**Akkermansia muciniphila glaB (Alpha-1,3-galactosidase B)**

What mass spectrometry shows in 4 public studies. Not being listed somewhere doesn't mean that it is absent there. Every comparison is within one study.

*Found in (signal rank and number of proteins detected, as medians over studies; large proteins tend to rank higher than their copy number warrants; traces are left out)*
- cultured cells  no. 390 of 1100 (2 studies, 300 to 480)

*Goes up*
- added Akkermansia muciniphila vs Bacteroides caecimuris alone, in control mice [feces of gnotobiotic mice colonized with Bacteroides caecimuris]: quantified only in wild type, +Akkermansia (n=6)

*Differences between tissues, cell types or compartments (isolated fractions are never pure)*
- extracellular vesicles vs EV-free supernatant [secreted fractions of Akkermansia muciniphila culture medium]: 12x lower (n=3)